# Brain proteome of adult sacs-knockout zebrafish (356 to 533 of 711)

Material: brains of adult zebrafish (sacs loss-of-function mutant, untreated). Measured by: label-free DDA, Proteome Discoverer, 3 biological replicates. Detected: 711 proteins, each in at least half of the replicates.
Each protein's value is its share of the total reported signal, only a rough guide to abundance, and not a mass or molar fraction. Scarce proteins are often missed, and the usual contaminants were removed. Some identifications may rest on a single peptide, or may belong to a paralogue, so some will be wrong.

| gene | accession | protein | share (ppm) | found in |
| --- | --- | --- | --- | --- |
| bcl7a | Q5XFY4 | B-cell CLL/lymphoma 7 protein family member A | 65 | 3/3 |
| pycard | Q9I9N6 | Apoptosis-associated speck-like protein containing a CARD | 65 | 3/3 |
| pym1 | Q6PH11 | Partner of Y14 and mago | 65 | 3/3 |
| dap1b | Q9I9N0 | Death-associated protein-like 1 homolog | 65 | 3/3 |
| hagh | Q6P963 | Hydroxyacylglutathione hydrolase, mitochondrial | 64 | 3/3 |
| kidins220b | Q7T163 | Kinase D-interacting substrate of 220 kDa B | 64 | 3/3 |
| vimp | Q0VFV6 | Selenoprotein S | 64 | 3/3 |
| cyp26a1 | P79739 | Cytochrome P450 26A1 | 63 | 3/3 |
| cdr2l | Q6NZT2 | Cerebellar degeneration-related protein 2-like | 63 | 3/3 |
| hibch | Q58EB4 | 3-hydroxyisobutyryl-CoA hydrolase, mitochondrial | 63 | 2/3 |
| prom1a | Q9W735 | Prominin-1-A | 63 | 3/3 |
| tmx2b | Q6IQC7 | Thioredoxin-related transmembrane protein 2-B | 63 | 2/3 |
| selenbp1 | Q6PHD9 | Methanethiol oxidase | 62 | 3/3 |
| mtx3 | Q4VBW0 | Metaxin-3 | 62 | 3/3 |
| rad21a | Q6TEL1 | Double-strand-break repair protein rad21 homolog A | 61 | 3/3 |
| stau2 | Q7ZW47 | Double-stranded RNA-binding protein Staufen homolog 2 | 61 | 3/3 |
| gpc3 | Q6V9Y8 | Glypican-3 | 60 | 3/3 |
| nit2 | Q4VBV9 | Omega-amidase NIT2 | 60 | 3/3 |
| hist2h2l | Q6PC60 | Histone H2B 3 | 60 | 3/3 |
| mtfp1 | Q6PCS6 | Mitochondrial fission process protein 1 | 60 | 3/3 |
| clvs2 | Q5SPP0 | Clavesin-2 | 59 | 3/3 |
| abcb8 | Q56A55 | Mitochondrial potassium channel ATP-binding subunit | 59 | 3/3 |
| smndc1 | Q7ZV80 | Survival of motor neuron-related-splicing factor 30 | 58 | 3/3 |
| cyfip1 | Q90YM8 | Cytoplasmic FMR1-interacting protein 1 homolog | 58 | 3/3 |
| acbd6 | Q4V8X4 | Acyl-CoA-binding domain-containing protein 6 | 58 | 3/3 |
| gpc1 | F1QCC6 | Glypican-1 | 58 | 3/3 |
| sirt5 | Q6DHI5 | NAD-dependent protein deacylase sirtuin-5, mitochondrial | 57 | 3/3 |
| nrn1 | Q6DGP8 | Neuritin | 57 | 3/3 |
| lgals3bpb | Q6NY73 | Galectin-3-binding protein B | 57 | 3/3 |
| dlg1 | Q5PYH6 | Disks large homolog 1 | 56 | 2/3 |
| mt-nd2 | Q9MIY9 | NADH-ubiquinone oxidoreductase chain 2 | 56 | 3/3 |
| npc2 | Q9DGJ3 | NPC intracellular cholesterol transporter 2 | 56 | 3/3 |
| gal | E7EZ53 | Galanin peptides | 56 | 3/3 |
| pcdh19 | F8W3X3 | Protocadherin-19 | 55 | 3/3 |
| hsd17b12b | Q6QA33 | Very-long-chain 3-oxoacyl-CoA reductase-B | 55 | 3/3 |
| P0C8Y2 | P0C8Y2 | UPF0729 protein C18orf32 homolog | 54 | 3/3 |
| ociad1 | Q6NYD7 | OCIA domain-containing protein 1 | 54 | 3/3 |
| ccdc47 | Q66I12 | PAT complex subunit CCDC47 | 54 | 3/3 |
| ccdc43 | Q6PFL6 | Coiled-coil domain-containing protein 43 | 54 | 3/3 |
| fam91a1 | Q6TEP1 | Protein FAM91A1 | 53 | 3/3 |
| ache | Q9DDE3 | Acetylcholinesterase | 53 | 3/3 |
| srgap2 | B0S6J3 | SLIT-ROBO Rho GTPase-activating protein 2 | 53 | 3/3 |
| gatc | A2BHB7 | Glutamyl-tRNA(Gln) amidotransferase subunit C, mitochondrial | 52 | 3/3 |
| coq6 | F1RAX8 | Ubiquinone biosynthesis monooxygenase COQ6, mitochondrial | 52 | 3/3 |
| rpl36a | P61485 | Large ribosomal subunit protein eL42 | 52 | 3/3 |
| hars | E9QI36 | Histidine--tRNA ligase | 52 | 2/3 |
| mtarc1 | Q58EJ9 | Mitochondrial amidoxime-reducing component 1 | 51 | 3/3 |
| dspa | A0A8M2BID5 | Desmoplakin-A | 51 | 3/3 |
| isoc1 | Q08C33 | Isochorismatase domain-containing protein 1 | 50 | 3/3 |
| eif3jb | Q803P1 | Eukaryotic translation initiation factor 3 subunit J-B | 49 | 3/3 |
| sumo2 | Q6DHL4 | Small ubiquitin-related modifier 2 | 49 | 3/3 |
| apex1 | A0MTA1 | DNA repair nuclease APEX1 | 49 | 3/3 |
| dsg2l | A0A8M2BIB6 | Desmoglein-2-like protein | 49 | 3/3 |
| pth2 | Q8QGA2 | Tuberoinfundibular peptide of 39 residues | 49 | 3/3 |
| selenof | Q802F3 | Selenoprotein F | 48 | 3/3 |
| chmp5 | Q7T339 | Charged multivesicular body protein 5 | 48 | 3/3 |
| ogfod2 | A3KGZ2 | 2-oxoglutarate and iron-dependent oxygenase domain-containing protein 2 | 48 | 3/3 |
| trio | Q1LUA6 | Triple functional domain protein | 47 | 3/3 |
| ufc1 | Q6DEN0 | Ubiquitin-fold modifier-conjugating enzyme 1 | 46 | 3/3 |
| flad1 | Q68EH8 | FAD synthase | 46 | 3/3 |
| cxadr | Q90Y50 | Coxsackievirus and adenovirus receptor homolog | 46 | 3/3 |
| nmt2 | A7YT82 | Glycylpeptide N-tetradecanoyltransferase 2 | 46 | 3/3 |
| sf3b3 | Q1LVE8 | Splicing factor 3B subunit 3 | 46 | 2/3 |
| lnpkb | Q6PFM4 | Endoplasmic reticulum junction formation protein lunapark-B | 46 | 3/3 |
| slc44a2 | Q7SYC9 | Choline transporter-like protein 2 | 46 | 3/3 |
| myo1d | E7F9L8 | Unconventional myosin-Id | 45 | 3/3 |
| zc3h15 | Q803J8 | Zinc finger CCCH domain-containing protein 15 | 45 | 3/3 |
| cyb5r2 | Q0P487 | NADH-cytochrome b5 reductase 2 | 45 | 3/3 |
| lyrm9 | B3DFV0 | LYR motif-containing protein 9 | 45 | 3/3 |
| phactr4b | Q6PEI3 | Phosphatase and actin regulator 4B | 45 | 3/3 |
| setd3 | Q7SXS7 | Actin-histidine N-methyltransferase | 44 | 3/3 |
| pds5a | A1L1F4 | Sister chromatid cohesion protein PDS5 homolog A | 44 | 3/3 |
| ddi2 | Q6TH22 | Protein DDI1 homolog 2 | 44 | 3/3 |
| timm50 | Q6NWD4 | Mitochondrial import inner membrane translocase subunit TIM50 | 44 | 3/3 |
| naa20 | Q58ED9 | N-alpha-acetyltransferase 20 | 44 | 3/3 |
| stk3 | Q7ZUQ3 | Serine/threonine-protein kinase 3 | 44 | 3/3 |
| zgc:65873 | Q7SZP2 | UPF0690 protein C1orf52 homolog | 44 | 3/3 |
| csnk2b | Q91398 | Casein kinase II subunit beta | 44 | 3/3 |
| fip1l1 | Q5XJD3 | Pre-mRNA 3'-end-processing factor FIP1 | 44 | 3/3 |
| adrm1b | Q6NZ09 | Proteasomal ubiquitin receptor ADRM1 | 44 | 3/3 |
| ruvbl2 | P83571 | RuvB-like 2 | 43 | 3/3 |
| mt-nd5 | Q9MIY0 | NADH-ubiquinone oxidoreductase chain 5 | 43 | 3/3 |
| vac14 | Q66L58 | Protein VAC14 homolog | 43 | 2/3 |
| hopx | Q8AYB8 | Homeodomain-only protein | 43 | 3/3 |
| celf2 | Q6P0B1 | CUGBP Elav-like family member 2 | 43 | 3/3 |
| thsd7aa | A7MBS7 | Thrombospondin type-1 domain-containing protein 7A | 43 | 3/3 |
| ctdspl2a | Q08BB5 | CTD small phosphatase-like protein 2-A | 43 | 3/3 |
| asrgl1 | Q5BKW9 | Isoaspartyl peptidase/L-asparaginase | 43 | 3/3 |
| mt2 | Q7ZSY6 | Metallothionein-2 | 43 | 3/3 |
| ndel1a | Q7SXI6 | Nuclear distribution protein nudE-like 1-A | 43 | 3/3 |
| uncx | Q50D79 | Homeobox protein unc-4 homolog | 42 | 3/3 |
| grik2 | A0A2R8QF68 | Glutamate receptor ionotropic, kainate 2 | 42 | 3/3 |
| sco2 | Q5RH02 | Protein SCO2 homolog, mitochondrial | 41 | 2/3 |
| denr | Q6DH65 | Density-regulated protein | 41 | 3/3 |
| armt1 | Q58EM4 | Damage-control phosphatase ARMT1 | 40 | 3/3 |
| ift172 | Q5RHH4 | Intraflagellar transport protein 172 homolog | 40 | 3/3 |
| scocb | Q5XJK1 | Short coiled-coil protein B | 40 | 3/3 |
| emc10 | A7E2M3 | ER membrane protein complex subunit 10 | 38 | 3/3 |
| ciapin1 | Q6AZB3 | Anamorsin | 37 | 3/3 |
| prpf18 | Q6GMH0 | Pre-mRNA-splicing factor 18 | 37 | 3/3 |
| fhip1b | B0V207 | FHF complex subunit HOOK-interacting protein 1B | 37 | 2/3 |
| glyctk | Q08BL7 | Glycerate kinase | 37 | 3/3 |
| srrt | Q66I22 | Serrate RNA effector molecule homolog | 37 | 3/3 |
| ephb4b | O73878 | Ephrin type-B receptor 4b | 36 | 3/3 |
| pam16 | Q6PBL0 | Mitochondrial import inner membrane translocase subunit tim16 | 36 | 3/3 |
| dsc2l | F1QSQ0 | Desmocollin 2-like protein | 36 | 3/3 |
| ccnyl1 | Q08CI4 | Cyclin-Y-like protein 1 | 36 | 3/3 |
| emc3 | Q7SXW4 | ER membrane protein complex subunit 3 | 36 | 3/3 |
| rilpl1 | A0PJT0 | RILP-like protein 1 | 36 | 3/3 |
| nat14 | Q0P4A4 | Probable N-acetyltransferase 14 | 35 | 3/3 |
| mri1 | A9JRE2 | Methylthioribose-1-phosphate isomerase | 35 | 3/3 |
| ptmaa | Q6NV32 | Prothymosin alpha-A | 35 | 3/3 |
| farsa | Q1JPX3 | Phenylalanine--tRNA ligase alpha subunit | 34 | 3/3 |
| tenm4 | Q9W7R3 | Teneurin-4 | 34 | 3/3 |
| haao | Q5U3F8 | 3-hydroxyanthranilate 3,4-dioxygenase | 34 | 3/3 |
| rnps1 | Q6PG31 | RNA-binding protein with serine-rich domain 1 | 34 | 3/3 |
| dhrs7b | Q566S6 | Dehydrogenase/reductase SDR family member 7B | 33 | 2/3 |
| cops4 | Q6P0H6 | COP9 signalosome complex subunit 4 | 33 | 3/3 |
| ptcd3 | Q32LU7 | Small ribosomal subunit protein mS39 | 33 | 3/3 |
| cpsf6 | Q6NWC6 | Cleavage and polyadenylation specificity factor subunit 6 | 32 | 3/3 |
| aldh9a1b | Q802W2 | 4-trimethylaminobutyraldehyde dehydrogenase B | 32 | 3/3 |
| rpl10 | Q7ZV96 | Large ribosomal subunit protein uL16 | 32 | 3/3 |
| urod | Q9PTS2 | Uroporphyrinogen decarboxylase | 32 | 3/3 |
| uap1l1 | Q7ZWD4 | UDP-N-acetylhexosamine pyrophosphorylase-like protein 1 | 31 | 3/3 |
| wdr48 | Q6PFM9 | WD repeat-containing protein 48 | 31 | 3/3 |
| magoh | Q566Y8 | Protein mago nashi homolog | 31 | 2/3 |
| lcp1 | Q6P698 | Plastin-2 | 31 | 3/3 |
| med30 | Q6PC45 | Mediator of RNA polymerase II transcription subunit 30 | 30 | 3/3 |
| mttp | A0A0R4IVV0 | Microsomal triglyceride transfer protein large subunit | 30 | 3/3 |
| dnajc19 | Q6PBT7 | Mitochondrial import inner membrane translocase subunit TIM14 | 30 | 3/3 |
| vps29 | Q7ZV68 | Vacuolar protein sorting-associated protein 29 | 30 | 3/3 |
| actba | Q7ZVI7 | Actin, cytoplasmic 1 | 29 | 3/3 |
| relch | Q6P6Y1 | RAB11-binding protein RELCH homolog | 29 | 3/3 |
| leg1b | Q4QRF7 | Protein leg1b | 29 | 3/3 |
| naxe | Q6DHK1 | NAD(P)H-hydrate epimerase | 29 | 3/3 |
| nccrp1 | Q568V3 | F-box only protein 50 | 28 | 3/3 |
| vma21 | B8JLV7 | Vacuolar ATPase assembly integral membrane protein vma21 | 28 | 3/3 |
| prkci | Q90XF2 | Protein kinase C iota type | 28 | 3/3 |
| pyya | Q9I8P2 | Peptide YY-A | 27 | 3/3 |
| cops2 | Q6IQT4 | COP9 signalosome complex subunit 2 | 27 | 3/3 |
| brox | A3KQV2 | BRO1 domain-containing protein BROX | 27 | 3/3 |
| smu1 | Q7ZVA0 | WD40 repeat-containing protein SMU1 | 27 | 3/3 |
| tsfm | A1A5Z3 | Elongation factor Ts, mitochondrial | 27 | 3/3 |
| rnf213b | A0A0R4I9Y1 | E3 ubiquitin-protein ligase rnf213-beta | 27 | 3/3 |
| mtap | Q7ZV22 | S-methyl-5'-thioadenosine phosphorylase | 27 | 3/3 |
| efr3b | Q5SPP5 | Protein EFR3 homolog B | 27 | 3/3 |
| amotl2a | A1YB07 | Angiomotin-like 2a | 26 | 3/3 |
| pdzd11 | Q6NXB2 | PDZ domain-containing protein 11 | 26 | 3/3 |
| pkd2 | Q6IVV8 | Polycystin-2 | 26 | 3/3 |
| ppp1r11 | Q568K2 | E3 ubiquitin-protein ligase PPP1R11 | 25 | 3/3 |
| rp2 | F1QC45 | Protein XRP2 | 25 | 3/3 |
| parp1 | Q5RHR0 | Poly [ADP-ribose] polymerase 1 | 24 | 3/3 |
| chmp1a | Q6PHF0 | Charged multivesicular body protein 1a | 24 | 3/3 |
| sdhdb | Q68FN7 | Succinate dehydrogenase [ubiquinone] cytochrome b small subunit B, mitochondrial | 24 | 3/3 |
| b2m | Q04475 | Beta-2-microglobulin | 24 | 3/3 |
| nup35 | Q6P6X9 | Nucleoporin NUP35 | 24 | 3/3 |
| tmem256 | Q568J8 | Transmembrane protein 256 | 23 | 2/3 |
| jam3b | A3KPA0 | Junctional adhesion molecule 3B | 23 | 3/3 |
| rbm4.1 | Q6IQ97 | RNA-binding protein 4.1 | 23 | 3/3 |
| grid2ip | Q6ZM86 | Delphilin | 23 | 3/3 |
| rtcb | Q6NZS4 | RNA-splicing ligase RtcB homolog | 23 | 3/3 |
| cygb1 | Q8UUR3 | Cytoglobin-1 | 23 | 3/3 |
| pitrm1 | Q7ZVZ6 | Presequence protease, mitochondrial | 23 | 2/3 |
| allc | Q6DGA6 | Allantoicase | 23 | 3/3 |
| irf2bp2b | Q7T2G1 | Interferon regulatory factor 2-binding protein 2-B | 23 | 3/3 |
| eif3c | Q6PFQ2 | Eukaryotic translation initiation factor 3 subunit C | 23 | 3/3 |
| phf2 | Q6P949 | Lysine-specific demethylase phf2 | 23 | 3/3 |
| cnot1 | A1A5H6 | CCR4-NOT transcription complex subunit 1 | 22 | 3/3 |
| agk | Q7ZW00 | Acylglycerol kinase, mitochondrial | 22 | 2/3 |
| pef1 | Q6DC93 | Peflin | 22 | 2/3 |
| gpt2l | Q6NYL5 | Alanine aminotransferase 2-like | 22 | 2/3 |
| mt-nd4 | Q9MIY1 | NADH-ubiquinone oxidoreductase chain 4 | 22 | 2/3 |
| pip4k2c | Q6IQE1 | Phosphatidylinositol 5-phosphate 4-kinase type-2 gamma | 22 | 2/3 |
| znf423 | A1L1R6 | Zinc finger protein 423 | 22 | 3/3 |
| iyd | E7FDV5 | Iodotyrosine deiodinase | 22 | 3/3 |
| rhoad | Q6DHE8 | Rho-related GTP-binding protein RhoA-D | 21 | 2/3 |
| kdm7a | Q5RHD1 | Lysine-specific demethylase 7A | 21 | 2/3 |
| mrpl15 | Q6DGM3 | Large ribosomal subunit protein uL15m | 21 | 3/3 |